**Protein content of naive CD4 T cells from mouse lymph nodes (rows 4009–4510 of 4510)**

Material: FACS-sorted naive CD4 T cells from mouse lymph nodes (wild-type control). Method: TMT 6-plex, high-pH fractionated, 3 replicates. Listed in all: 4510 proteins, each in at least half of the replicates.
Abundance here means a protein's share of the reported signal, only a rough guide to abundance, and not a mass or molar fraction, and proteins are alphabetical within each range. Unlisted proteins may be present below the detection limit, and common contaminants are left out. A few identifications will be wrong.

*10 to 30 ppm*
Abcb1b
Abhd17a
Acot8
Acp5
Actbl2
Adck1
Alg9
Ankrd52
Arhgap12
Armc6
Asb3
Atg4b
Atp6v1c1
Atrip
Bahd1
Bcl7a
Bcl9l
Bend3
Blmh
Brd3
Brwd1
Camsap1
Ccdc50
Cdc123
Cdk18/Cdk16/Cdk17
Cep68
Chd9
Chid1
Ciao2a
Clk1
Cnn3
Cnpy4
Cops2
Cox10
Crk
Ctnna1/Ctnna2
Cyb5d2
Cyhr1
Dalrd3
Dcp2
Decr1
Degs1
Dennd6a
Derl2
Det1
E4f1
Elf4
Elp5
Ergic1
Fam98a
Fbh1
Fbxl15
Fbxl17
Fbxo7
Fuca1
Fut8
Glipr1
Gopc
Gpat4/Gpat3
Gpn3
Gpx4
Gtpbp2
Gyg1
H1-2
Hace1
Hacl1
Heatr6
Hmbs
Ifi35
Ints14
Isg15
Jmjd1c
Jmy
Katna1
Klf16
L1cam
L3mbtl3
Lat
Lipe
Lnpk
Lrp6
Lyst
Map3k7
Mbd1
Mecr
Morf4l2
Mrm1
Mrpl28
Mtf1
Mtif3
Mtm1
N4bp1
Ncf1
Nln
Nmd3
Nmt2
Nsa2
Nudt21
Oas1a
Odr4
Orc3
Pakap
Pbxip1
Pdlim7
Pebp1
Pfn2
Pik3r2
Pitpnc1
Poc1a
Polr2m
Ppp2r3c
Ppp6r2
Ppt1
Prag1
Prickle3
Psmf1
Pusl1
Pxn
Q3TTL0 – Uncharacterized protein C3orf38 homolog
Rabac1
Rcan3
Rhof
Rnf126
Rnf34
Rps19bp1
Rrp15
Sbno2
Sec24a
Setdb2
Sfr1
Sft2d3
Sh3bgrl
Slc39a11
Snapc4
Snx29
Stambp
Stap1
Stard10
Stn1
Sugp2
Tab2
Tacc2
Taf1b
Tarbp2
Tbc1d31
Tbl1x
Tdrkh
Tfe3
Tgs1
Thbs4
Thumpd3
Tlk1
Tmem131l
Tmem245
Tmem68
Tnip2
Tp53bp2
Tpm1
Trit1
Trmu
Tsr3
Txndc5
Ubap2
Ubp1
Ubr3
Ung
Uqcrb
Uqcrh
Wwp2
Xxylt1
Yif1b
Yipf5
Yju2
Zbtb7a
Zc3h10
Zc3h12a
Zdhhc13
Zdhhc20
Zhx1
Zmym3
Znf394
Zscan26
Zswim8
Zw10

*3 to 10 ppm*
Aar2
Abca2
Abcc1
Abl1
Acot11
Actb
Actc1/Actg2/Acta1/…
Agfg2
Agpat5
Akt1s1
Aldoc
Ammecr1l
Ankrd27
Ap1s1
Ap2b1
Apobr
Arhgap26
Arhgef3/Net1
Asxl1
Asxl2
Atg2a
Atp9b
Atxn7l3
Avl9
Bccip
Bcl10
Bcl7c
Bcr
Brwd3
Casp7
Ccdc117
Ccdc91
Ccdc92
Cd226
Cd27
Cdk12
Cdyl2
Cep131
Cep170
Cfl1
Cgas
Cib1
Clk2
Cog3
Cops7b
Dcp1b
Ddx3y
Dipk1a
Dnajc1
Dnajc21
Dnmt3b/Dnmt3c
Dph1
Dpy19l1
Dtx2
Dus1l
Eapp
Ears2
Ece2
Ehd1
Eme2
Epb41l1
Erf
Fanci
Fbxo28
Fbxo46
Fchsd2
Foxk2
Foxp1
Galnt1
Gdap2
Gga3
Ggact
Ghitm
Gimap5
Gnptab
Golga1
Gorasp1
Gpank1
Gpn1
Gtf2h1
Gtf2h4
Gtpbp8
H1-5
H2ac12/H2aj/H2ac15/…
Hax1
Hddc2
Hmbox1
Hps3
Hsd17b12
Hsd17b7
Icam2
Ifit2
Il6ra
Ing3
Ints8
Iqsec1
Itgb1
Itpk1
Kat6b
Kbtbd4
Kdm5c
Kiaa0753
Klhl7
Kmt2c
Kptn
Kras
Ktn1
Kyat1
Lamtor1
Lclat1
Lipt2
Lmbrd1
Lrrc14
Ltv1
Maml1
Mapkapk2
Mapkapk3
Matk
Mettl1
Mettl17
Mff
Mink1
Minpp1
Mnt
Mon1a
Mrpl1
Mrpl4
Mrps15
Mrps25
Msantd2
Mus81
Mutyh
Myh10
Myh4/Myh7/Myh8/…
Myo1c
Naa16
Napg
Naxd
Naxe
Ncaph
Nckipsd
Ndrg3
Nek1
Neurl4
Nf1
Nfkbil1
Nopchap1
Nsrp1
Nt5dc3
Ntpcr
Nudt18
Nup50
Orc2
Os9
Otud3
Oxsm
P4ha1
Pbdc1
Per1/Per3
Pex1
Pias4
Pik3ca
Plcl1
Plekhm2
Pmm1
Pola1
Poll
Polrmt
Ppm1j
Ppm1m
Ppme1
Prkar2b
Ptges2
Ptpre
Q3TEI4 – Uncharacterized protein C15orf39 homolog
Q8K207 – Uncharacterized protein C1orf21 homolog
R3hcc1l
R3hdm4
Ranbp6
Rbm4
Rbm45
Relch
Rit1
Rnf170
Rnf6
Rpl22l1
Rsl24d1
Rtel1
Sec22a
Sephs2
Sirt5
Sirt6
Sit1
Sla2
Slbp
Slc25a23
Slc25a29
Slc29a1
Slc38a7
Slx4
Smad1/Smad5
Smcr8
Sorcs2
Sord
Sos2
St3gal1
St8sia4
Stk11ip
Stk3
Sytl1
Szt2
Tbc1d7
Tbxa2r
Tcf12/Tcf4
Tcp11l2
Tefm
Tesk1
Tex30/C1s2
Tgfb1
Tigd2
Tmed10
Tmem115
Tmem143
Tmem192
Tmem259
Tmem33
Tmem87a
Tnip1
Tpcn1
Tpd52l2
Tpk1
Tpst2
Traf7
Trim35
Trmt112
Trpm7
Trub1
Ttc28
Txnrd2
Tysnd1
Uap1
Uchl5
Ugcg
Usp34
Usp38
Usp42
Uty
Vps13b
Wdr47
Wdtc1
Wrn
Ybx3
Zfat
Zfpm1
Zfyve1
Zmat3
Zmym5
Znf639
Znf654
Znf746
Znhit2

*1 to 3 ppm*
Acsl1
Ap4e1
Bcl7b
Bpnt2
C3
Casp9
Cdc23
Cdc42ep4
Chd6
Clec2d/Clec2g
Def8
Donson
Fam219b
Fdps
Habp4
Hal
Itgb1bp1
Lsm3
Man2a2
Map2k3
Mast2
Mbtps1
Mef2a/Mef2c
Mtrf1l
Otud1
P2rx4
Pgm2l1
Pih1d1
Plekha7
Pnpla7/Pnpla6
Ppp1r13b
Prkag1
Rasa2
Rex1bd
Rmnd1
Rnf111
Rnf187
Sdf4
Skap2
Ssh3
Taf1c
Tdp2
Tmcc1
Tmem134
Tnk2
Trim30a
Trim8
Trmt1l
Txndc9
Ube2g1
Yif1a

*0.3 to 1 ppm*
Adnp2
Cbx6
Ccdc61
H1-4
H1-6
Stk39